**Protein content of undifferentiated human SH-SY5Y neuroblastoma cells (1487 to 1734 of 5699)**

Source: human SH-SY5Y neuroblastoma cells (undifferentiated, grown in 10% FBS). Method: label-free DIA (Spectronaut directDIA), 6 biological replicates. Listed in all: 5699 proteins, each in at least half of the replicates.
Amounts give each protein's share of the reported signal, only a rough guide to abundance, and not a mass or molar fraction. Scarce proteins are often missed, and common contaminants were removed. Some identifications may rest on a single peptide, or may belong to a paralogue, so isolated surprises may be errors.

PAF1, RNA polymerase II-associated factor 1 homolog — 100 ppm
RBM28, RNA-binding protein 28 — 100 ppm
GTF3C4, General transcription factor 3C polypeptide 4 — 100 ppm
PIN4, Peptidyl-prolyl cis-trans isomerase NIMA-interacting 4 — 100 ppm
GET4, Golgi to ER traffic protein 4 homolog — 100 ppm
USF1, Upstream stimulatory factor 1 — 100 ppm
DBI, Acyl-CoA-binding protein — 100 ppm
RPL36A, Large ribosomal subunit protein eL42 — 100 ppm
PCMT1, Protein-L-isoaspartate(D-aspartate) O-methyltransferase — 100 ppm
TSG101, Tumor susceptibility gene 101 protein — 100 ppm
DDX56, Probable ATP-dependent RNA helicase DDX56 — 100 ppm
GFPT1, Glutamine--fructose-6-phosphate aminotransferase [isomerizing] 1 — 100 ppm
POLR2A, DNA-directed RNA polymerase II subunit RPB1 — 100 ppm
SAFB2, Scaffold attachment factor B2 — 100 ppm
MAP2, Microtubule-associated protein 2 — 100 ppm
MAN2B1, Lysosomal alpha-mannosidase — 100 ppm
PDE12, 2',5'-phosphodiesterase 12 — 100 ppm
NLRC3, NLR family CARD domain-containing protein 3 — 100 ppm
INTS1, Integrator complex subunit 1 — 100 ppm
NDUFB9, NADH dehydrogenase [ubiquinone] 1 beta subcomplex subunit 9 — 100 ppm
MRPL53, Large ribosomal subunit protein mL53 — 100 ppm
XPOT, Exportin-T — 100 ppm
CHMP2A, Charged multivesicular body protein 2a — 100 ppm
THOC6, THO complex subunit 6 — 100 ppm
PRP4K, Serine/threonine-protein kinase PRP4 homolog — 100 ppm
DNMT3A, DNA (cytosine-5)-methyltransferase 3A — 100 ppm
LSM2, U6 snRNA-associated Sm-like protein LSm2 — 100 ppm
CDC42, Cell division control protein 42 homolog — 100 ppm
TBCD, Tubulin-specific chaperone D — 100 ppm
RUFY3, Protein RUFY3 — 100 ppm
ARHGAP1, Rho GTPase-activating protein 1 — 100 ppm
NDUFB4, NADH dehydrogenase [ubiquinone] 1 beta subcomplex subunit 4 — 100 ppm
MTAP, S-methyl-5'-thioadenosine phosphorylase — 100 ppm
AAK1, AP2-associated protein kinase 1 — 100 ppm
EIF4A2, Eukaryotic initiation factor 4A-II — 100 ppm
SMAP, Small acidic protein — 100 ppm
PRCP, Lysosomal Pro-X carboxypeptidase — 100 ppm
RTF1, RNA polymerase-associated protein RTF1 homolog — 100 ppm
SPAG9, C-Jun-amino-terminal kinase-interacting protein 4 — 100 ppm
CDC5L, Cell division cycle 5-like protein — 100 ppm
SMARCA1, SWI/SNF-related matrix-associated actin-dependent regulator of chromatin subfamily A member 1 — 100 ppm
HIP1, Huntingtin-interacting protein 1 — 100 ppm
MRPS6, Small ribosomal subunit protein bS6m — 100 ppm
GPRIN1, G protein-regulated inducer of neurite outgrowth 1 — 100 ppm
CUTA, Protein CutA — 100 ppm
GCDH, Glutaryl-CoA dehydrogenase, mitochondrial — 100 ppm
ACOT13, Acyl-coenzyme A thioesterase 13 — 99 ppm
MRPL50, Large ribosomal subunit protein mL50 — 99 ppm
UHRF1, E3 ubiquitin-protein ligase UHRF1 — 99 ppm
NFIB, Nuclear factor 1 B-type — 99 ppm
GLRX5, Glutaredoxin-related protein 5, mitochondrial — 99 ppm
SCG2, Secretogranin-2 — 99 ppm
MRPL45, Large ribosomal subunit protein mL45 — 99 ppm
CSTB, Cystatin-B — 99 ppm
RBMS3, RNA-binding motif, single-stranded-interacting protein 3 — 98 ppm
CTSA, Lysosomal protective protein — 98 ppm
COPS3, COP9 signalosome complex subunit 3 — 98 ppm
PDCD10, Programmed cell death protein 10 — 98 ppm
PFKL, ATP-dependent 6-phosphofructokinase, liver type — 98 ppm
ITPA, Inosine triphosphate pyrophosphatase — 98 ppm
PLIN3, Perilipin-3 — 98 ppm
GTF3C2, General transcription factor 3C polypeptide 2 — 98 ppm
RIC8A, Chaperone Ric-8A — 98 ppm
MRPL15, Large ribosomal subunit protein uL15m — 98 ppm
SCRIB, Protein scribble homolog — 98 ppm
PPP3CA, Protein phosphatase 3 catalytic subunit alpha — 98 ppm
TMEM123, Porimin — 97 ppm
PRKAA1, 5'-AMP-activated protein kinase catalytic subunit alpha-1 — 97 ppm
TUBB4A, Tubulin beta-4A chain — 97 ppm
PAPOLA, Poly(A) polymerase alpha — 97 ppm
LUC7L3, Luc7-like protein 3 — 97 ppm
IWS1, Protein IWS1 homolog — 97 ppm
GALM, Galactose mutarotase — 97 ppm
BOD1, Biorientation of chromosomes in cell division protein 1 — 97 ppm
COG8, Conserved oligomeric Golgi complex subunit 8 — 97 ppm
ARPC5L, Actin-related protein 2/3 complex subunit 5-like protein — 97 ppm
RALA, Ras-related protein Ral-A — 97 ppm
NAA10, N-alpha-acetyltransferase 10 — 96 ppm
TFB2M, Dimethyladenosine transferase 2, mitochondrial — 96 ppm
DCK, Deoxycytidine kinase — 96 ppm
RBM17, Splicing factor 45 — 96 ppm
VAMP2, Vesicle-associated membrane protein 2 — 96 ppm
PTRHD1, Putative peptidyl-tRNA hydrolase PTRHD1 — 96 ppm
NDUFA5, NADH dehydrogenase [ubiquinone] 1 alpha subcomplex subunit 5 — 96 ppm
METAP1, Methionine aminopeptidase 1 — 96 ppm
NDUFAF2, NADH dehydrogenase [ubiquinone] 1 alpha subcomplex assembly factor 2 — 96 ppm
RMDN1, Regulator of microtubule dynamics protein 1 — 96 ppm
RRP15, RRP15-like protein — 95 ppm
POLR2G, DNA-directed RNA polymerase II subunit RPB7 — 95 ppm
PPP6R3, Serine/threonine-protein phosphatase 6 regulatory subunit 3 — 95 ppm
ATP6V1F, V-type proton ATPase subunit F — 95 ppm
PEF1, Peflin — 95 ppm
PCYOX1, Prenylcysteine oxidase 1 — 95 ppm
P4HA1, Prolyl 4-hydroxylase subunit alpha-1 — 95 ppm
MTHFD1L, Monofunctional C1-tetrahydrofolate synthase, mitochondrial — 95 ppm
PTPN11, Tyrosine-protein phosphatase non-receptor type 11 — 95 ppm
NKTR, NK-tumor recognition protein — 95 ppm
DNASE2, Deoxyribonuclease-2-alpha — 95 ppm
RAB18, Ras-related protein Rab-18 — 95 ppm
TRA2A, Transformer-2 protein homolog alpha — 95 ppm
UFM1, Ubiquitin-fold modifier 1 — 95 ppm
NCAPD2, Condensin complex subunit 1 — 94 ppm
COLGALT1, Procollagen galactosyltransferase 1 — 94 ppm
ESYT1, Extended synaptotagmin-1 — 94 ppm
ATP2A2, Sarcoplasmic/endoplasmic reticulum calcium ATPase 2 — 94 ppm
SMARCE1, SWI/SNF-related matrix-associated actin-dependent regulator of chromatin subfamily E member 1 — 94 ppm
DCTN4, Dynactin subunit 4 — 94 ppm
CMPK1, UMP-CMP kinase — 94 ppm
CIAPIN1, Anamorsin — 94 ppm
PRKAR2B, cAMP-dependent protein kinase type II-beta regulatory subunit — 94 ppm
DRAP1, Dr1-associated corepressor — 94 ppm
NDUFB3, NADH dehydrogenase [ubiquinone] 1 beta subcomplex subunit 3 — 94 ppm
HDLBP, High density lipoprotein binding protein (Vigilin), isoform CRA_a — 94 ppm
UBA6, Ubiquitin-like modifier-activating enzyme 6 — 93 ppm
MRPS28, Small ribosomal subunit protein bS1m — 93 ppm
BRIX1, Ribosome biogenesis protein BRX1 homolog — 93 ppm
TSNAX, Translin-associated protein X — 93 ppm
LETM1, Mitochondrial proton/calcium exchanger protein — 93 ppm
MCCC1, Methylcrotonoyl-CoA carboxylase subunit alpha, mitochondrial — 93 ppm
WDR48, WD repeat-containing protein 48 — 93 ppm
ARHGEF7, Rho guanine nucleotide exchange factor 7 — 93 ppm
PRKAR1A, cAMP-dependent protein kinase type I-alpha regulatory subunit — 93 ppm
GAL, Galanin peptides — 93 ppm
U2SURP, U2 snRNP-associated SURP motif-containing protein — 93 ppm
STRN, Striatin — 93 ppm
CNTN1, Contactin-1 — 93 ppm
ATOX1, Copper transport protein ATOX1 — 93 ppm
FDXR, NADPH:adrenodoxin oxidoreductase, mitochondrial — 92 ppm
DAP3, Small ribosomal subunit protein mS29 — 92 ppm
COPS2, COP9 signalosome complex subunit 2 — 92 ppm
SMIM20, Small integral membrane protein 20 — 92 ppm
AQR, RNA helicase aquarius — 92 ppm
SMCHD1, Structural maintenance of chromosomes flexible hinge domain-containing protein 1 — 92 ppm
CDK2, Cyclin-dependent kinase 2 — 92 ppm
RNMT, mRNA cap guanine-N(7) methyltransferase — 92 ppm
MRPL46, Large ribosomal subunit protein mL46 — 92 ppm
PDXP, Chronophin — 92 ppm
RSF1, Remodeling and spacing factor 1 — 92 ppm
DOCK7, Dedicator of cytokinesis protein 7 — 92 ppm
PAM, Peptidyl-glycine alpha-amidating monooxygenase — 92 ppm
HADH, Hydroxyacyl-coenzyme A dehydrogenase, mitochondrial — 92 ppm
DPY19L1, Probable C-mannosyltransferase DPY19L1 — 91 ppm
SNX12, Sorting nexin-12 — 91 ppm
THOP1, Thimet oligopeptidase — 91 ppm
ACBD3, Golgi resident protein GCP60 — 91 ppm
TFAM, Transcription factor A, mitochondrial — 91 ppm
GAP43, Neuromodulin — 91 ppm
ARID1B, AT-rich interactive domain-containing protein 1B — 91 ppm
RAI14, Ankycorbin — 91 ppm
THOC1, THO complex subunit 1 — 91 ppm
MYCBP, c-Myc-binding protein — 91 ppm
UBQLN4, Ubiquilin-4 — 91 ppm
DFFA, DNA fragmentation factor subunit alpha — 90 ppm
IQGAP1, Ras GTPase-activating-like protein IQGAP1 — 90 ppm
KNTC1, Kinetochore-associated protein 1 — 90 ppm
OGT, UDP-N-acetylglucosamine--peptide N-acetylglucosaminyltransferase 110 kDa subunit — 90 ppm
PSMB7, Proteasome subunit beta type-7 — 90 ppm
ATAT1, Alpha-tubulin N-acetyltransferase 1 — 90 ppm
CREB1, Cyclic AMP-responsive element-binding protein 1 — 90 ppm
FKBP9, Peptidyl-prolyl cis-trans isomerase FKBP9 — 90 ppm
TMEM245, Transmembrane protein 245 — 90 ppm
FKBP7, Peptidyl-prolyl cis-trans isomerase FKBP7 — 90 ppm
AP3B2, AP-3 complex subunit beta-2 — 90 ppm
ME1, NADP-dependent malic enzyme — 90 ppm
SF1, Splicing factor 1 — 90 ppm
TCF4, Transcription factor 4 — 90 ppm
CDH2, Cadherin-2 — 89 ppm
NDUFV2, NADH dehydrogenase [ubiquinone] flavoprotein 2, mitochondrial — 89 ppm
MYO1C, Unconventional myosin-Ic — 89 ppm
SEC22B, Vesicle-trafficking protein SEC22b — 89 ppm
PDLIM4, PDZ and LIM domain protein 4 — 89 ppm
SEC23A, Protein transport protein Sec23A — 89 ppm
ACACA, Acetyl-CoA carboxylase 1 — 89 ppm
RPS27, Small ribosomal subunit protein eS27 — 89 ppm
MRPL39, Large ribosomal subunit protein mL39 — 89 ppm
MYL1/MYL3, Myosin light chain 1/3, skeletal muscle isoform — 89 ppm
DPY30, Protein dpy-30 homolog — 89 ppm
CLPX, ATP-dependent clpX-like chaperone, mitochondrial — 89 ppm
KPNA4, Importin subunit alpha-3 — 89 ppm
MRPS30, Large ribosomal subunit protein mL65 — 89 ppm
RBM12B, RNA-binding protein 12B — 89 ppm
SARM1, NAD(+) hydrolase SARM1 — 89 ppm
IDE, Insulin-degrading enzyme — 89 ppm
IFT27, Intraflagellar transport protein 27 homolog — 88 ppm
TBL1XR1, F-box-like/WD repeat-containing protein TBL1XR1 — 88 ppm
ZC3HC1, Zinc finger C3HC-type protein 1 — 88 ppm
RNF40, E3 ubiquitin-protein ligase BRE1B — 88 ppm
DNM2, Dynamin-2 — 88 ppm
MRPL21, Large ribosomal subunit protein bL21m — 88 ppm
EHD1, EH domain-containing protein 1 — 88 ppm
RNASEH2C, Ribonuclease H2 subunit C — 88 ppm
RAB3GAP2, Rab3 GTPase-activating protein non-catalytic subunit — 88 ppm
GLCCI1, Glucocorticoid-induced transcript 1 protein — 87 ppm
TOMM22, Mitochondrial import receptor subunit TOM22 homolog — 87 ppm
TM9SF3, Transmembrane 9 superfamily member 3 — 87 ppm
EXOSC9, Exosome complex component RRP45 — 87 ppm
MTA2, Metastasis-associated protein MTA2 — 87 ppm
SYNCRIP, Heterogeneous nuclear ribonucleoprotein Q — 87 ppm
SPCS3, Signal peptidase complex subunit 3 — 87 ppm
PALM, Paralemmin-1 — 87 ppm
BCKDHA, 2-oxoisovalerate dehydrogenase subunit alpha, mitochondrial — 87 ppm
PRPF6, Pre-mRNA-processing factor 6 — 87 ppm
NAA50, N-alpha-acetyltransferase 50 — 87 ppm
QDPR, Dihydropteridine reductase — 87 ppm
FDFT1, Squalene synthase — 87 ppm
PAAF1, Proteasomal ATPase-associated factor 1 — 87 ppm
EXOC4, Exocyst complex component 4 — 87 ppm
LYPLA2, Acyl-protein thioesterase 2 — 87 ppm
RSU1, Ras suppressor protein 1 — 87 ppm
GNAI2, Guanine nucleotide-binding protein G(i) subunit alpha-2 — 87 ppm
NUDT16L1, Tudor-interacting repair regulator protein — 87 ppm
PIR, Pirin — 87 ppm
SART3, Spliceosome associated factor 3, U4/U6 recycling protein — 87 ppm
RAP1B, Ras-related protein Rap-1b — 86 ppm
LAMTOR3, Ragulator complex protein LAMTOR3 — 86 ppm
VPS45, Vacuolar protein sorting-associated protein 45 — 86 ppm
CORO7-PAM16, Coronin — 86 ppm
FLYWCH2, FLYWCH family member 2 — 86 ppm
SNX2, Sorting nexin-2 — 86 ppm
NELFB, Negative elongation factor B — 86 ppm
DHPS, Deoxyhypusine synthase — 86 ppm
HTATSF1, 17S U2 SnRNP complex component HTATSF1 — 86 ppm
UCK2, Uridine-cytidine kinase 2 — 86 ppm
GRPEL1, GrpE protein homolog 1, mitochondrial — 86 ppm
ETHE1, Persulfide dioxygenase ETHE1, mitochondrial — 86 ppm
GPSM1, G-protein-signaling modulator 1 — 86 ppm
ABCB1, ATP-dependent translocase ABCB1 — 86 ppm
WDR33, pre-mRNA 3' end processing protein WDR33 — 86 ppm
KIF21A, Kinesin-like protein KIF21A — 86 ppm
BCAT1, Branched-chain-amino-acid aminotransferase, cytosolic — 86 ppm
ZPR1, Zinc finger protein ZPR1 — 86 ppm
GADL1, Acidic amino acid decarboxylase GADL1 — 86 ppm
GSDME, Gasdermin-E — 85 ppm
MT2A, Metallothionein-2 — 85 ppm
NANS, N-acetylneuraminate-9-phosphate synthase — 85 ppm
GATC, Glutamyl-tRNA(Gln) amidotransferase subunit C, mitochondrial — 85 ppm
GPD1L, Glycerol-3-phosphate dehydrogenase 1-like protein — 85 ppm
CPSF1, Cleavage and polyadenylation specificity factor subunit 1 — 85 ppm
CZIB, CXXC motif containing zinc binding protein — 85 ppm
CARS1, Cysteine--tRNA ligase, cytoplasmic — 85 ppm
CYGB, Cytoglobin — 85 ppm
MALT1, Mucosa-associated lymphoid tissue lymphoma translocation protein 1 — 85 ppm
NUDT10, Diphosphoinositol polyphosphate phosphohydrolase 3-alpha — 85 ppm
CORO1C, Coronin-1C — 84 ppm
RNF2, E3 ubiquitin-protein ligase RING2 — 84 ppm
CNN2, Calponin-2 — 84 ppm
PTPN1, Tyrosine-protein phosphatase non-receptor type 1 — 84 ppm
EIF2A, Eukaryotic translation initiation factor 2A — 84 ppm